# Combined IgE and IL-4 treatment versus untreated in cultured primary mouse mast cells (rows 1–241 of 1689)

Cultured primary mouse mast cells were exposed to IgE together with IL-4, or left untreated, and whole-cell proteins were compared. IgE occupies the high-affinity receptor FcεRI, which primes mast cells for allergen-triggered release. IL-4 is a type 2 cytokine acting through STAT6.

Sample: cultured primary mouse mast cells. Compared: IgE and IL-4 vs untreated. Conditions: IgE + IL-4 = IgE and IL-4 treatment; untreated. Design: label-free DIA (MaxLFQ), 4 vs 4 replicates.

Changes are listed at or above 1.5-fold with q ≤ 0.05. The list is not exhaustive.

Of 6468 proteins tested, 842 were higher and 847 lower in “IgE + IL-4” than in “untreated”.

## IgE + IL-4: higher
gene name	protein id	protein	factor	same direction in
Dap	Q91XC8	Death-associated protein 1	170×	4/4
Entpd1	P55772	Ectonucleoside triphosphate diphosphohydrolase 1	17×	4/4
Steap3	Q8CI59	Metalloreductase STEAP3	12×	4/4
Igfbp5	Q07079	Insulin-like growth factor-binding protein 5	12×	4/4
Lif	P09056	Leukemia inhibitory factor	10×	4/4
Gng12	Q9DAS9	Guanine nucleotide-binding protein G(I)/G(S)/G(O) subunit gamma-12	9.2×	4/4
Dok2	O70469	Docking protein 2	8.5×	4/4
Stom	P54116	Stomatin	8×	4/4
Ednra	Q61614	Endothelin-1 receptor	8×	4/4
Gcsam	Q6RFH4	Germinal center-associated signaling and motility protein	6.6×	4/4
Ndfip1	Q8R0W6	NEDD4 family-interacting protein 1	6.3×	4/4
Ercc1	P07903	DNA excision repair protein ERCC-1	6×	4/4
Abca1	P41233	Phospholipid-transporting ATPase ABCA1	5.9×	4/4
Abcg1	Q64343	ATP-binding cassette sub-family G member 1	5.9×	4/4
Prnp	P04925	Major prion protein	5.1×	4/4
Rnf128	Q9D304	E3 ubiquitin-protein ligase RNF128	5.1×	4/4
Ltc4s	Q60860	Leukotriene C4 synthase	5×	4/4
Fv4	P11370	Retrovirus-related Env polyprotein from Fv-4 locus	5×	4/4
Hrh4	Q91ZY2	Histamine H4 receptor	4.8×	4/4
Egr2	P08152	E3 SUMO-protein ligase EGR2	4.6×	3/3
Vsig10	D3YX43	V-set and immunoglobulin domain-containing protein 10	4.6×	4/4
Lrp10	Q7TQH7	Low-density lipoprotein receptor-related protein 10	4.6×	4/4
Ptprcap	Q64697	Protein tyrosine phosphatase receptor type C-associated protein	4.6×	4/4
Susd3	Q9D176	Sushi domain-containing protein 3	4.6×	4/4
Tnfrsf26	P83626	Tumor necrosis factor receptor superfamily member 26	4.6×	4/4
Slc18a2	Q8BRU6	Synaptic vesicular amine transporter	4.4×	4/4
Megf8	P60882	Multiple epidermal growth factor-like domains protein 8	4.4×	4/4
P10404	P10404	MLV-related proviral Env polyprotein	4.4×	4/4
Cd96	Q3U0X8	T-cell surface protein tactile	4.3×	4/4
Itgb2	P11835	Integrin beta-2	4.3×	4/4
Itm2c	Q91VK4	Integral membrane protein 2C	4.3×	4/4
Entpd3	Q8BFW6	Ectonucleoside triphosphate diphosphohydrolase 3	4.1×	4/4
Laptm5	Q61168	Lysosomal-associated transmembrane protein 5	4.1×	4/4
F2r	P30558	Proteinase-activated receptor 1	4×	4/4
Sla	Q60898	Src-like-adapter	4×	4/4
Relt	Q8BX43	Tumor necrosis factor receptor superfamily member 19L	3.9×	4/4
Ndfip2	Q91ZP6	NEDD4 family-interacting protein 2	3.9×	4/4
Cdkn2b	P55271	Cyclin-dependent kinase 4 inhibitor B	3.8×	3/3
Tmem59	Q9QY73	Transmembrane protein 59	3.8×	4/4
Stmn2	P55821	Stathmin-2	3.8×	4/4
Cracd	Q5PR69	Capping protein-inhibiting regulator of actin dynamics	3.7×	4/4
Ube2t	Q9CQ37	Ubiquitin-conjugating enzyme E2 T	3.7×	3/3
Ldhb	P16125	L-lactate dehydrogenase B chain	3.7×	3/3
Cirbp	P60824	Cold-inducible RNA-binding protein	3.7×	4/4
Batf	O35284	Basic leucine zipper transcriptional factor ATF-like	3.7×	4/4
Src	P05480	Proto-oncogene tyrosine-protein kinase Src	3.6×	4/4
Slc16a6	B1AT66	Monocarboxylate transporter 7	3.6×	4/4
Fcer1g	P20491	High affinity immunoglobulin epsilon receptor subunit gamma	3.6×	4/4
Ulbp1	D2CKI9	UL16-binding protein 1	3.5×	4/4
Fas	P25446	Tumor necrosis factor receptor superfamily member 6	3.5×	4/4
Il1rl1	P14719	Interleukin-1 receptor-like 1	3.4×	4/4
Tanc2	A2A690	Protein TANC2	3.4×	4/4
Tmem104	Q3TB48	Transmembrane protein 104	3.4×	4/4
Ctse	P70269	Cathepsin E	3.4×	4/4
Smim29	Q8R043	Small integral membrane protein 29	3.4×	4/4
Ms4a2	P20490	High affinity immunoglobulin epsilon receptor subunit beta	3.4×	4/4
Ebag9	Q9D0V7	Receptor-binding cancer antigen expressed on SiSo cells	3.3×	4/4
Milr1	Q3TB92	Allergin-1	3.3×	4/4
Kidins220	A0A1Y7VME9	Kinase D-interacting substrate 220	3.3×	4/4
Lat2	Q9JHL0	Linker for activation of T-cells family member 2	3.3×	4/4
Fermt2	Q8CIB5	Fermitin family homolog 2	3.3×	4/4
Pls3	Q99K51	Plastin-3	3.2×	4/4
Lrp12	Q8BUJ9	Low-density lipoprotein receptor-related protein 12	3.2×	4/4
Epha3	P29319	Ephrin type-A receptor 3	3.2×	4/4
Spred1	Q924S8	Sprouty-related, EVH1 domain-containing protein 1	3.2×	4/4
Crtc1	Q68ED7	CREB-regulated transcription coactivator 1	3.2×	4/4
Fam234a	Q8C0Z1	Protein FAM234A	3.1×	4/4
Ubash3a	Q3V3E1	Ubiquitin-associated and SH3 domain-containing protein A	3.1×	3/3
Bsg	P18572	Basigin	3.1×	4/4
Klk8	Q61955	Kallikrein-8	3.1×	4/4
Tnfaip8	Q921Z5	Tumor necrosis factor alpha-induced protein 8	3.1×	4/4
Fau	P62862	Ubiquitin-like FUBI-ribosomal protein eS30 fusion protein	3.1×	4/4
Pcyox1l	Q8C7K6	Prenylcysteine oxidase 1-like	3.1×	4/4
Tulp3	O88413	Tubby-related protein 3	3.1×	4/4
Arhgap12	Q8C0D4	Rho GTPase-activating protein 12	3×	4/4
Mthfsd	A0A1D5RMI9	Methenyltetrahydrofolate synthase domain-containing protein	3×	4/4
Plxdc2	Q9DC11	Plexin domain-containing protein 2	3×	4/4
Kit	P05532	Mast/stem cell growth factor receptor Kit	2.9×	4/4
Gpm6a	P35802	Neuronal membrane glycoprotein M6-a	2.9×	4/4
Tmem127	Q8BGP5	Transmembrane protein 127	2.9×	3/3
Fos	P01101	Protein c-Fos	2.9×	3/3
Tnfsf8	P32972	Tumor necrosis factor ligand superfamily member 8	2.9×	4/4
Cep120	Q7TSG1	Centrosomal protein of 120 kDa	2.9×	4/4
Itm2b	O89051	Integral membrane protein 2B	2.9×	4/4
Jak1	P52332	Tyrosine-protein kinase JAK1	2.9×	4/4
Fcer1a	P20489	High affinity immunoglobulin epsilon receptor subunit alpha	2.8×	4/4

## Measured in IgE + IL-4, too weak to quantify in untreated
gene	accession	description	replicates detected
Glipr2	Q9CYL5	Golgi-associated plant pathogenesis-related protein 1	4/4
Spink2	Q8BMY7	Serine protease inhibitor Kazal-type 2	4/4
Il10ra	Q61727	Interleukin-10 receptor subunit alpha	4/4
Firrm	Q3TQQ9	FIGNL1-interacting regulator of recombination and mitosis	4/4
Tmem233	A0A0A0MQE1	Transmembrane protein 233	4/4
Pcdhga4	Q91XY4	Protocadherin gamma-A4	4/4
Ifnar1	P33896	Interferon alpha/beta receptor 1	4/4
Lto1	Q8CH62	Protein LTO1 homolog	4/4
Q91WE4	Q91WE4	UPF0729 protein C18orf32 homolog	4/4
Il6st	Q00560	Interleukin-6 receptor subunit beta	4/4
Palld	Q9ET54	Palladin	4/4
Clcn3	P51791	H(+)/Cl(-) exchange transporter 3	4/4
Myorg	Q69ZQ1	Myogenesis-regulating glycosidase	4/4
Rnf24	Q8BGI1	RING finger protein 24	4/4
Il4	P07750	Interleukin-4	4/4
Slc43a2	Q8CGA3	Large neutral amino acids transporter small subunit 4	4/4
Tgm2	P21981	Protein-glutamine gamma-glutamyltransferase 2	4/4
Prex1	Q69ZK0	Phosphatidylinositol 3,4,5-trisphosphate-dependent Rac exchanger 1 protein	4/4
Zdhhc9	P59268	Palmitoyltransferase ZDHHC9	4/4
Socs2	O35717	Suppressor of cytokine signaling 2	4/4
Dgkd	E9PUQ8	Diacylglycerol kinase delta	4/4
Rgcc	Q9DBX1	Regulator of cell cycle RGCC	4/4
Tmem237	Q3V0J1	Transmembrane protein 237	4/4
Socs1	O35716	Suppressor of cytokine signaling 1	4/4
Nek1	P51954	Serine/threonine-protein kinase Nek1	4/4
Wbp1l	Q8BGW2	WW domain binding protein 1-like	4/4

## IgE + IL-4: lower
gene name	accession	name	factor	same direction in
Orc4	O88708	Origin recognition complex subunit 4	7.1×	2/2
Kif20a	P97329	Kinesin-like protein KIF20A	6.5×	3/3
Cit	P49025	Citron Rho-interacting kinase	5.7×	3/3
Abcd4	O89016	Lysosomal cobalamin transporter ABCD4	5.3×	3/3
Pcp4l1	Q6W8Q3	Purkinje cell protein 4-like protein 1	4.8×	4/4
Phf12	Q5SPL2	PHD finger protein 12	4.4×	2/2
Mthfsl	L7N466	5-formyltetrahydrofolate cyclo-ligase	4.3×	2/2
Gnai1	B2RSH2	Guanine nucleotide-binding protein G(i) subunit alpha-1	4.3×	4/4
C2cd3	Q52KB6	C2 domain-containing protein 3	4.2×	2/2
Camk2d	Q6PHZ2	Calcium/calmodulin-dependent protein kinase type II subunit delta	4.2×	4/4
Tuba1a	P68369	Tubulin alpha-1A chain	3.6×	4/4
Sun2	Q8BJS4	SUN domain-containing protein 2	3.6×	4/4
Ncapg2	Q6DFV1	Condensin-2 complex subunit G2	3.4×	3/3
Lpcat1	Q3TFD2	Lysophosphatidylcholine acyltransferase 1	3.4×	4/4
Sympk	Q80X82	Symplekin	3.4×	4/4
Taf5	Q8C092	Transcription initiation factor TFIID subunit 5	3.4×	2/2
Coq8b	Q566J8	Atypical kinase COQ8B, mitochondrial	3.4×	3/3
Gtf2h4	O70422	General transcription factor IIH subunit 4	3.3×	3/3
Pold2	O35654	DNA polymerase delta subunit 2	3.3×	4/4
Xpot	Q9CRT8	Exportin-T	3.2×	4/4
Med6	Q921D4	Mediator of RNA polymerase II transcription subunit 6	3.2×	4/4
Smpd4	Q6ZPR5	Sphingomyelin phosphodiesterase 4	3.2×	4/4
Nrm	Q8VC65	Nurim	3.2×	2/2
Mdn1	A2ANY6	Midasin	3.1×	4/4
Cdk18	Q04899	Cyclin-dependent kinase 18	3.1×	2/2
Cop1	Q9R1A8	E3 ubiquitin-protein ligase COP1	3×	3/3
Ap4b1	Q9WV76	AP-4 complex subunit beta-1	3×	2/2
Kif15	Q6P9L6	Kinesin-like protein KIF15	3×	4/4
Haus5	Q9D786	HAUS augmin-like complex subunit 5	3×	4/4
Stag1	Q9D3E6	Cohesin subunit SA-1	3×	4/4
Znf652	Q5DU09	Zinc finger protein 652	3×	4/4
Ttc14	Q9CSP9	Tetratricopeptide repeat protein 14	2.9×	2/2
Ccdc71l	E9Q4T4	Coiled-coil domain-containing 71-like	2.9×	2/2
Med17	Q8VCD5	Mediator of RNA polymerase II transcription subunit 17	2.9×	4/4
Mcmbp	Q8R3C0	Mini-chromosome maintenance complex-binding protein	2.9×	4/4
Ddx49	Q4FZF3	Probable ATP-dependent RNA helicase DDX49	2.9×	2/2
Acad8	Q9D7B6	Isobutyryl-CoA dehydrogenase, mitochondrial	2.9×	3/3
Ints5	Q8CHT3	Integrator complex subunit 5	2.8×	3/3
Hk2	O08528	Hexokinase-2	2.8×	4/4
Nup205	A0A0J9YUD5	Nucleoporin 205	2.8×	4/4
Fes	P16879	Tyrosine-protein kinase Fes/Fps	2.8×	4/4
Ints2	Q80UK8	Integrator complex subunit 2	2.8×	2/2
Chaf1b	Q9D0N7	Chromatin assembly factor 1 subunit B	2.8×	2/2
Xpo6	Q924Z6	Exportin-6	2.7×	4/4
Ncapd3	Q6ZQK0	Condensin-2 complex subunit D3	2.7×	4/4
Pnpla7	A2AJ88	Patatin-like phospholipase domain-containing protein 7	2.7×	3/3
Mtr	A6H5Y3	Methionine synthase	2.7×	4/4
Armcx3	Q8BHS6	Armadillo repeat-containing X-linked protein 3	2.7×	3/3
DSCC1	Q14AI0	Sister chromatid cohesion protein DCC1	2.7×	2/2
Plxnb3	Q9QY40	Plexin-B3	2.7×	4/4
Ddx51	Q6P9R1	ATP-dependent RNA helicase DDX51	2.7×	2/2
Cip2a	Q8BWY9	Protein CIP2A	2.7×	4/4
Pde8a	O88502	High affinity cAMP-specific and IBMX-insensitive 3',5'-cyclic phosphodiesterase 8A	2.7×	2/2
Kif22	Q3V300	Kinesin-like protein KIF22	2.7×	4/4
Ipo8	Q7TMY7	Importin-8	2.7×	4/4
Med23	Q80YQ2	Mediator of RNA polymerase II transcription subunit 23	2.6×	3/3
Med20	Q9R0X0	Mediator of RNA polymerase II transcription subunit 20	2.6×	4/4
Tmem260	Q8BMD6	Protein O-mannosyl-transferase TMEM260	2.6×	2/2
Brd1	G5E8P1	Bromodomain-containing protein 1	2.6×	4/4
Dcakd	Q8BHC4	Dephospho-CoA kinase domain-containing protein	2.6×	4/4
Brpf1	B2RRD7	Peregrin	2.6×	4/4
Timeless	Q9R1X4	Protein timeless homolog	2.6×	3/3
Utp20	Q5XG71	Small subunit processome component 20 homolog	2.6×	4/4
Carm1	Q9WVG6	Histone-arginine methyltransferase CARM1	2.6×	3/3
Mcm7	Q61881	DNA replication licensing factor MCM7	2.6×	4/4
Uhrf1	Q8VDF2	E3 ubiquitin-protein ligase UHRF1	2.6×	4/4
Rab11fip4	Q8BQP8	Rab11 family-interacting protein 4	2.6×	3/3
Ucp2	P70406	Dicarboxylate carrier UCP2	2.6×	2/2
Taf6	Q62311	Transcription initiation factor TFIID subunit 6	2.5×	4/4
Syne3	Q4FZC9	Nesprin-3	2.5×	4/4
Top2a	Q01320	DNA topoisomerase 2-alpha	2.5×	4/4
Pira2	F8VQ94	Paired-Ig-like receptor A2	2.5×	2/2
P4ha2	Q60716	Prolyl 4-hydroxylase subunit alpha-2	2.5×	4/4
Stk26	Q99JT2	Serine/threonine-protein kinase 26	2.5×	4/4
Pxmp4	Q9JJW0	Peroxisomal membrane protein 4	2.5×	3/3
Spdl1	Q923A2	Protein Spindly	2.5×	2/2
Mrpl2	Q9D773	Large ribosomal subunit protein uL2m	2.5×	3/3
Tnfaip8l2	Q9D8Y7	Tumor necrosis factor alpha-induced protein 8-like protein 2	2.5×	4/4
Rad17	Q6NXW6	Cell cycle checkpoint protein RAD17	2.5×	2/2
Rfc3	Q8R323	Replication factor C subunit 3	2.5×	4/4
Gstm1	P10649	Glutathione S-transferase Mu 1	2.5×	4/4
Sytl2	Q99N50	Synaptotagmin-like protein 2	2.5×	4/4
Mis12	Q9CY25	Protein MIS12 homolog	2.5×	3/3
Racgap1	Q9WVM1	Rac GTPase-activating protein 1	2.5×	4/4
Tpsab1	Q02844	Tryptase	2.5×	2/2
Prdm10	Q3UTQ7	PR domain zinc finger protein 10	2.5×	4/4

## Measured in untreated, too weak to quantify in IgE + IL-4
gene	accession	description	replicates detected
Brms1	Q99N20	Breast cancer metastasis-suppressor 1 homolog	4/4
Gnl3l	Q6PGG6	Guanine nucleotide-binding protein-like 3-like protein	4/4
Ndufaf7	Q9CWG8	Protein arginine methyltransferase NDUFAF7, mitochondrial	4/4
Mei4	Q8BRM6	Meiosis-specific protein MEI4	4/4
Kcnq5	Q9JK45	Potassium voltage-gated channel subfamily KQT member 5	4/4
Golt1b	Q9CR60	Vesicle transport protein GOT1B	4/4
Orc1	Q9Z1N2	Origin recognition complex subunit 1	4/4
Gtf2h2	Q9JIB4	General transcription factor IIH subunit 2	4/4
Trim59	Q922Y2	Tripartite motif-containing protein 59	4/4
Phf24	Q80TL4	PHD finger protein 24	4/4
Mcpt1	P11034	Mast cell protease 1	4/4
Dhx35	A2ACQ1	RNA helicase	4/4
Nsd2	Q8BVE8	Histone-lysine N-methyltransferase NSD2	4/4
Haus3	Q8QZX2	HAUS augmin-like complex subunit 3	4/4
Cracdl	E9Q3M9	Capping protein-inhibiting regulator of actin-like	4/4
Ttk	P35761	Dual specificity protein kinase TTK	4/4
Spry4	Q9WTP2	Protein sprouty homolog 4	4/4
Hdhd5	Q91WM2	Haloacid dehalogenase-like hydrolase domain-containing 5	4/4
Spag5	Q7TME2	Sperm-associated antigen 5	4/4
Cenpf	E9Q3P4	Centromere protein F	4/4
Setd1b	Q8CFT2	Histone-lysine N-methyltransferase SETD1B	4/4
Zbed3	Q9D0L1	Zinc finger BED domain-containing protein 3	4/4
Wdr89	Q9D0R9	WD repeat-containing protein 89	4/4
Zmynd11	Q8R5C8	Zinc finger MYND domain-containing protein 11	4/4
Ect2	Q07139	Protein ECT2	4/4
Mcrs1	Q99L90	Microspherule protein 1	4/4
Osbpl1a	Q91XL9	Oxysterol-binding protein-related protein 1	4/4
Sfmbt1	Q9JMD1	Scm-like with four MBT domains protein 1	4/4
Supt3	Q8BVY4	SPT3, SAGA and STAGA complex component	4/4
Wdr59	Q8C0M0	GATOR2 complex protein WDR59	4/4
Slfn9	B1ARD6	Schlafen family member 9	4/4
Kifc1	Q9QWT9	Kinesin-like protein KIFC1	4/4
Dhx40	Q6PE54	Probable ATP-dependent RNA helicase DHX40	4/4
Ankrd52	Q8BTI7	Serine/threonine-protein phosphatase 6 regulatory ankyrin repeat subunit C	4/4
Deptor	Q570Y9	DEP domain-containing mTOR-interacting protein	4/4
Acp5	Q05117	Tartrate-resistant acid phosphatase type 5	4/4
Rbl1	Q64701	Retinoblastoma-like protein 1	4/4
Afg2b	A0A7N9VSG0	ATPase family gene 2 protein homolog B	4/4
E2f8	Q58FA4	Transcription factor E2F8	4/4
Znf131	Q8K3J5	Zinc finger protein 131	4/4
Vps54	Q5SPW0	Vacuolar protein sorting-associated protein 54	4/4
Cep68	Q8C0D9	Centrosomal protein of 68 kDa	4/4
Ercc2	O08811	General transcription and DNA repair factor IIH helicase subunit XPD	4/4

Many of the same proteins rise as with IL-4 alone: Entpd1, Igfbp5, Lif, Dok2, and the cholesterol transporters Abca1 and Abcg1. The histamine H4 receptor and the vesicular monoamine transporter Slc18a2 also increase. Proteins of DNA replication and mitosis, such as Orc4, Kif20a, Ncapg2, Kif15 and Orc1, decrease or are not detected.